## POSTN – Periostin in Homo sapiens (entries 1 to 278 of 556)

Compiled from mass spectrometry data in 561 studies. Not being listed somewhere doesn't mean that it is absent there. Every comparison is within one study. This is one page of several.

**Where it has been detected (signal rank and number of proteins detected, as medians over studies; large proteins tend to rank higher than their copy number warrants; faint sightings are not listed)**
* arterial media — #4 of 670 (1 study)
* metastatic pancreatic ductal adenocarcinoma tumor — #14 of 7000 (1 study)
* pancreatic tumor stroma — #12 of 1900 (1 study)
* pancreatic tumor — #22 of 5100 (4 studies, 17 to 28)
* skin dermal-epidermal junction — #11 of 920 (1 study)
* breast tumor — #24 of 3100 (8 studies, middle half 22 to 100)
* dermis — #24 of 1800 (2 studies, 20 to 29)
* midbrain organoids — #49 of 6300 (1 study)
* right atrial appendage — #40 of 3900 (1 study)
* femoral artery — #40 of 3600 (1 study)
* aortic valve — #42 of 3800 (1 study)
* fibroblastic foci — #32 of 2000 (2 studies, 10 to 54)
* breast — #36 of 2300 (6 studies, 16 to 170)
* lentoid bodies — #75 of 8700 (1 study)
* mammary gland — #26 of 950 (1 study)
* pancreatic neuroendocrine neoplasm — #72 of 7000 (1 study)
* abdominal aorta — #22 of 600 (1 study)
* mitral valve — #42 of 1900 (2 studies, 29 to 54)
* nasal mucosa — #51 of 2400 (2 studies, 41 to 61)
* olfactory mucosa — #63 of 3300 (1 study)
* liver metastasis — #92 of 7000 (1 study)
* bile duct — #83 of 4600 (1 study)
* carotid artery — #43 of 1200 (2 studies, 17 to 69)
* craniopharyngioma — #79 of 3600 (1 study)
* pleura — #100 of 5500 (1 study)
* pancreatic β-like cell spheroids — #72 of 2400 (1 study)
* pancreatic tumor epithelium — #89 of 3200 (1 study)
* carotid atherosclerotic plaque — #90 of 3000 (2 studies, 68 to 110)
* mature scar — #62 of 1400 (1 study)
* transplanted colon organoids — #110 of 4700 (1 study)
* melanoma tumor — #87 of 2700 (1 study)
* 3D bone model — #100 of 3300 (1 study)
* choroid plexus organoids — #140 of 6300 (1 study)
* iPSC-derived skeletal muscle cells — #63 of 1200 (1 study)
* synovial membrane — #160 of 7000 (1 study)
* thyroid gland — #120 of 4000 (3 studies, 36 to 140)
* metastatic tumor — #94 of 2100 (1 study)
* coronary artery — #62 of 880 (1 study)
* lung tumor — #150 of 4700 (5 studies, 45 to 220)
* lung fibroblasts on scaffold — #45 of 390 (1 study)
* teratoma — #140 of 3400 (1 study)
* Burkitt lymphoma tumor — #170 of 4900 (1 study)
* wound fluid — #69 of 750 (1 study)
* colon mucosa — #150 of 3700 (4 studies, 99 to 460)
* skin — #130 of 2400 (14 studies, middle half 53 to 180)
* thoracic aorta — #220 of 6800 (1 study)
* endothelial colony forming cells — #250 of 8300 (1 study)
* amniotic fluid — #110 of 1700 (2 studies, 89 to 140)
* proximal colon — #110 of 1600 (1 study)
* left atrial appendage — #130 of 2200 (1 study)
* tooth dentine — #32 of 120 (1 study)
* lung — #180 of 2900 (12 studies, middle half 71 to 270)
* gingiva — #130 of 1400 (1 study)
* tumor — #280 of 6200 (1 study)
* distal colon — #140 of 1600 (1 study)
* oral squamous cell carcinoma — #260 of 4600 (1 study)
* sonicate fluid — #160 of 1900 (2 studies, 73 to 260)
* colorectal tumor — #250 of 4000 (5 studies, 63 to 400)
* paraganglioma — #230 of 3500 (1 study)
* subcutaneous adipose tissue — #230 of 3100 (4 studies, 58 to 390)
* left atrium — #300 of 5300 (1 study)
* blood outgrowth endothelial cells — #380 of 8300 (1 study)
* amnion — #200 of 2100 (1 study)
* oral squamous cell carcinoma tissue — #180 of 1700 (1 study)
* umbilical artery — #98 of 500 (1 study)
* 3D intestinal model — #150 of 1100 (1 study)
* colon — #270 of 3500 (8 studies, middle half 220 to 410)
* dentin — #50 of 120 (1 study)
* uterosacral ligament — #140 of 870 (1 study)
* intracranial artery — #97 of 420 (1 study)
* prostate — #240 of 2500 (5 studies, 19 to 4600)
* iPSC-derived cardioids — #340 of 4600 (1 study)
* head and neck squamous cell carcinoma tumor — #480 of 9200 (1 study)
* epidermis of skin equivalent — #300 of 3700 (1 study)
* lung alveoli — #210 of 1700 (1 study)
* intermediate monocytes — #320 of 4100 (1 study)
* lung adenocarcinoma — #350 of 4800 (2 studies, 240 to 460)
* esophageal epithelium — #250 of 2500 (1 study)
* epithelium overlying fibroblastic foci — #260 of 2500 (1 study)
* interventricular septum — #390 of 5400 (1 study)
* brainstem organoids — #290 of 3000 (1 study)
* dental pulp — #160 of 870 (1 study)
* alveoli — #210 of 1400 (1 study)
* medulla-derived Silk-Ovarioids — #140 of 580 (1 study)
* seroma fluid — #85 of 210 (1 study)
* anus — #300 of 2600 (1 study)
* cardiac endothelial cells — #550 of 8400 (1 study)
* small airway — #310 of 2600 (1 study)
* ovarian tumor — #520 of 7300 (3 studies, 200 to 920)
* ovarian carcinoma — #410 of 4400 (1 study)
* left ventricle — #440 of 5000 (5 studies, 350 to 1100)
* heart — #330 of 2800 (5 studies, 150 to 830)
* infrarenal aorta — #310 of 2300 (1 study)
* dermal microvascular endothelial cells — #520 of 6500 (1 study)
* honeycomb cyst airway — #400 of 3500 (1 study)
* intervertebral disc — #70 of 110 (1 study)
* esophagus — #460 of 4600 (4 studies, 100 to 1100)
* coronary artery smooth muscle cells — #420 of 3800 (1 study)
* cortex-derived Silk-Ovarioids — #160 of 580 (1 study)
* Huh7 xenograft tumor (Homo sapiens with Mus musculus) — #460 of 4400 (1 study)
* 3D intestinal model (Homo sapiens with Entamoeba histolytica) — #260 of 1200 (1 study)
* Hs 578T cells — #560 of 5600 (2 studies, 260 to 850)
* right atrium — #540 of 5200 (2 studies, 380 to 700)
* WI-38 cells — #380 of 2500 (1 study)
* visceral adipose tissue — #370 of 2300 (3 studies, 120 to 460)
* ascending colon — #370 of 2300 (1 study)
* lymph node perfusate — #300 of 1500 (1 study)
* lymph node — #360 of 2000 (1 study)
* sural nerve — #240 of 920 (1 study)
* colon goblet cells — #660 of 6800 (1 study)
* dermal interstitial fluid — #290 of 1300 (1 study)
* OE19 cells — #460 of 3200 (1 study)
* tumor interstitial fluid — #300 of 1400 (2 studies, 170 to 440)
* urinary bladder — #450 of 3100 (2 studies, 450 to 460)
* glioblastoma — #660 of 6400 (3 studies, 600 to 3500)
* gastric tumor stroma — #340 of 1500 (1 study)
* synovial fluid — #170 of 400 (2 studies, 92 to 250)
* liver endothelial cells — #800 of 8400 (1 study)
* alveolar type 2 epithelial cells — #440 of 2600 (1 study)
* articular cartilage — #580 of 3800 (2 studies, 120 to 1000)
* appendix — #430 of 2000 (1 study)
* stem cell-derived cardiomyocyte aggregates — #600 of 4000 (1 study)
* cancer-associated fibroblasts — #790 of 6400 (1 study)
* osteoblasts — #850 of 7100 (1 study)
* melanoma — #800 of 6100 (2 studies, 140 to 1500)
* placental villi (Homo sapiens with Zika virus) — #580 of 3200 (1 study)
* iPSC-derived endothelial cells — #850 of 6700 (1 study)
* decidua — #450 of 1900 (1 study)
* meningioma — #340 of 1100 (3 studies, 260 to 880)
* kidney — #620 of 3400 (6 studies, 490 to 1900)
* kidney tubulointerstitium — #910 of 6800 (1 study)
* skeletal muscle — #600 of 3000 (7 studies, 160 to 1700)
* placental villi — #650 of 3200 (1 study)
* liver spheroids — #890 of 5900 (1 study)
* medulloblastoma tumor — #1100 of 8300 (1 study)
* coronary artery endothelial cells — #820 of 4700 (3 studies, 150 to 940)
* nasal secretions — #440 of 1400 (1 study)
* colon organoids — #1000 of 7500 (1 study)
* glomeruli — #750 of 3800 (2 studies, 110 to 1400)
* blood plasma — #280 of 540 (14 studies, middle half 240 to 390)
* kidney tubular epithelial cells — #1200 of 9200 (1 study)
* DKFZ-BT40 cells — #940 of 5600 (1 study)
* CHLA-266 cells — #660 of 2700 (1 study)
* cerebral organoids — #1000 of 6100 (5 studies, 200 to 2500)
* thyroid — #560 of 1900 (3 studies, 540 to 1200)
* pancreas — #1100 of 6400 (3 studies, 200 to 3000)
* ileum — #810 of 3500 (1 study)
* aortic endothelial cells — #1100 of 6100 (2 studies, 710 to 1500)
* cardiac fibroblasts — #790 of 3200 (2 studies, 320 to 1300)
* myocardium — #750 of 2800 (1 study)
* adrenal gland — #1200 of 6300 (3 studies, 140 to 2000)
* Merkel cell carcinoma xenograft tumor (Homo sapiens with Mus musculus) — #1500 of 11000 (1 study)
* glomerulus — #640 of 1800 (5 studies, 420 to 1000)
* heart left ventricle — #980 of 4300 (4 studies, 500 to 1500)
* surgical drain fluid — #640 of 1700 (1 study)
* chorionic villi — #610 of 1500 (1 study)
* gingival crevicular fluid (Homo sapiens with microbial community) — #790 of 2500 (1 study)
* colon submucosa/wall — #890 of 3000 (1 study)
* terminal ileum — #640 of 1500 (1 study)
* myotubes — #820 of 2500 (1 study)
* seminal vesicle — #700 of 1800 (1 study)
* DKFZ-BT66 cells — #1300 of 5700 (1 study)
* cerebrospinal fluid — #540 of 1100 (2 studies, 230 to 850)
* adipose-derived stem cells — #930 of 3100 (1 study)
* trigeminal ganglion — #800 of 2300 (1 study)
* inner annulus fibrosus — #530 of 970 (1 study)
* placenta barrier model — #1400 of 7000 (1 study)
* temporal artery — #1100 of 4200 (1 study)
* left ventricle myocardium — #900 of 2700 (2 studies, 270 to 1500)
* hippocampal graft (Homo sapiens with Mus musculus) — #1600 of 7600 (1 study)
* peripheral blood mononuclear cells — #1200 of 4100 (2 studies, 910 to 1400)
* rectal cancer — #1200 of 4000 (1 study)
* foreskin fibroblasts — #1600 of 7200 (1 study)
* endometrium — #1200 of 4000 (1 study)
* outer annulus fibrosus — #740 of 1500 (1 study)
* lung airway cells — #740 of 1500 (1 study)
* Ewing sarcoma xenograft tumors (Homo sapiens with Mus musculus) — #1500 of 5600 (1 study)
* glioblastoma tumor — #1100 of 3100 (1 study)
* exocrine pancreas parenchyma — #1000 of 2500 (1 study)
* gingival epithelial cells — #680 of 1100 (1 study)
* mural thrombus — #850 of 1700 (1 study)
* CD4+CCR6+ T cells — #1400 of 5000 (1 study)
* embryoid bodies — #1400 of 4700 (1 study)
* cardiac organoids — #1500 of 5200 (2 studies, 1200 to 1800)
* peripheral blood AML blasts — #1500 of 5500 (1 study)
* iPSC-derived cardiomyocytes — #1700 of 6300 (4 studies, 580 to 7400)
* hCMEC/D3 cells — #1200 of 3200 (1 study)
* fibroblasts (Homo sapiens with Human betaherpesvirus 5) — #1800 of 6900 (1 study)
* bone marrow stromal stem cells — #1300 of 3700 (1 study)
* occipital artery — #1400 of 4200 (1 study)
* mesenchymal stem cells — #1600 of 4800 (4 studies, 1200 to 4600)
* drain fluid — #880 of 1500 (1 study)
* dermal fibroblasts — #1700 of 5300 (6 studies, 660 to 4300)
* conventional CD4+ T cells — #1300 of 3000 (1 study)
* diffuse intrinsic pontine glioma cells — #1200 of 2600 (1 study)
* HFFF-TERT fibroblasts (Homo sapiens with human cytomegalovirus) — #2100 of 7300 (1 study)
* bone marrow mesenchymal progenitor cells — #1400 of 3500 (1 study)
* prostate tumor xenograft — #950 of 1500 (1 study)
* pancreatic stroma — #1100 of 2000 (1 study)
* NT2-D1 cells — #1700 of 5000 (1 study)
* meninges — #1300 of 2800 (2 studies, 1200 to 1400)
* hepatocyte spheroids — #1500 of 3700 (1 study)
* CD8+ T cells — #1300 of 2600 (1 study)
* skull bone marrow — #1700 of 4300 (1 study)
* fibroblasts — #2100 of 7000 (4 studies, 1800 to 5000)
* bone marrow mesenchymal stromal cells — #1800 of 4800 (2 studies, 1100 to 2500)
* high-grade glioma — #1700 of 4600 (1 study)
* muscle-tendon tissue — #1400 of 3000 (1 study)
* peripheral blood leukemia cells — #1900 of 5600 (3 studies, 1900 to 2300)
* cardiac microtissue — #1500 of 3300 (1 study)
* olfactory neuroepithelial cells — #1400 of 2900 (1 study)
* cholangiocytes — #2300 of 7500 (1 study)
* bone marrow mesenchymal stem cells — #2000 of 5500 (2 studies, 1700 to 2200)
* BT40 cells — #1800 of 4600 (1 study)
* colorectal adenoma — #2000 of 5200 (2 studies, 1600 to 2400)
* gastric tumor tissue immune cells — #1100 of 1600 (1 study)
* astrocytes — #2100 of 5600 (1 study)
* skeletal muscle fibers — #1500 of 2800 (2 studies, 1300 to 1700)
* kidney cortex — #1600 of 3100 (3 studies, 210 to 1900)
* iPSC-derived cardiac cells — #2400 of 6800 (1 study)
* gingival fibroblasts (Homo sapiens with Human alphaherpesvirus 1) — #2100 of 5200 (1 study)
* kidney organoids — #1800 of 3800 (2 studies, 1600 to 2000)
* skin fibroblasts — #1900 of 3800 (5 studies, 1600 to 6200)
* medulloblastoma — #2700 of 7700 (2 studies, 1000 to 4300)
* meibomian gland carcinoma cells — #1900 of 3800 (1 study)
* skull — #2000 of 4200 (2 studies, 1800 to 2200)
* cytotrophoblast progenitor cells — #1700 of 2900 (1 study)
* regulatory T cells — #1800 of 3100 (1 study)
* UPMD2 cells — #1800 of 3200 (1 study)
* SGBS preadipocytes — #1700 of 2600 (1 study)
* endothelial cells — #2100 of 4300 (1 study)
* HFFF-TERT fibroblasts (Homo sapiens with Human betaherpesvirus 5) — #2800 of 7000 (2 studies, 1600 to 3900)
* liver — #2300 of 4900 (13 studies, middle half 1500 to 2500)
* iPSC-derived astrocytes — #2800 of 6900 (3 studies, 1400 to 3900)
* A2780 cells — #3000 of 7600 (2 studies, 880 to 5000)
* SNU-387 cells — #2800 of 6300 (2 studies, 2600 to 3000)
* internal thoracic artery endothelial cells — #1900 of 3000 (1 study)
* astrocytes (Homo sapiens with Severe acute respiratory syndrome coronavirus 2) — #2600 of 5600 (1 study)
* dental pulp stem cells — #2400 of 4400 (1 study)
* pheochromocytoma cells — #2100 of 3600 (1 study)
* tonsil — #2200 of 3600 (2 studies, 1100 to 3200)
* iPSC-derived podocytes — #2100 of 3400 (1 study)
* aortic smooth muscle cells — #2600 of 5300 (1 study)
* myoblasts (Homo sapiens with Zika virus) — #2100 of 3300 (1 study)
* HFFF2 cells — #3000 of 6700 (1 study)
* hepatic stellate cells — #3000 of 6400 (1 study)
* A1847 cells — #2500 of 4400 (1 study)
* HUVEC — #3300 of 7500 (4 studies, 2400 to 5500)
* myoblasts — #2200 of 3400 (1 study)
* A375 cells — #3300 of 7600 (2 studies, 2900 to 3700)
* pancreatic islets — #3200 of 6900 (1 study)
* AML blasts — #2900 of 5800 (2 studies, 2200 to 3700)
* astrocytes (Homo sapiens with Human immunodeficiency virus 1 with Severe acute respiratory syndrome coronavirus 2) — #2900 of 5600 (1 study)
* monocytes — #2600 of 3900 (1 study)
* HFF-1 cells (Homo sapiens with Human betaherpesvirus 5) — #2900 of 5100 (1 study)
* macrophages — #2600 of 3900 (1 study)
* fibroblasts (Homo sapiens with human cytomegalovirus) — #3400 of 6600 (1 study)
* NCI-H660 cells — #4200 of 9500 (1 study)
* mesangial cells — #3600 of 6800 (1 study)
* synovial fibroblasts — #3400 of 6000 (1 study)
* kidney tubules — #3100 of 5000 (1 study)
* HFFF2 cells (Homo sapiens with Human betaherpesvirus 5) — #3700 of 6800 (1 study)
* umbilical vein endothelial cells — #3900 of 6700 (1 study)
* NCI-H1568 cells — #4100 of 7200 (1 study)
* cancer cell lines — #4200 of 7300 (1 study)
* HFFF-TERT fibroblasts (Homo sapiens with Vaccinia virus) — #3800 of 5800 (1 study)
* HFFF-TERT fibroblasts — #3800 of 5700 (1 study)
* lung endothelial cells — #4700 of 8500 (1 study)
* HMC3 cells — #4600 of 8200 (1 study)
* VCaP cells — #4600 of 7100 (1 study)
* WM239A cells — #4700 of 7200 (1 study)
* HepG2 cells — #5100 of 8200 (2 studies, 4900 to 5200)
* induced pluripotent stem cells — #5500 of 9600 (1 study)
* OV231 cells — #4800 of 7200 (1 study)
* BT-549 cells — #4900 of 7200 (2 studies, 4600 to 5100)
* embryonic stem cells — #5400 of 8900 (1 study)
* HAP1 cells — #4900 of 7100 (1 study)
* fibroblasts (Homo sapiens with Murine respirovirus) — #5000 of 7300 (1 study)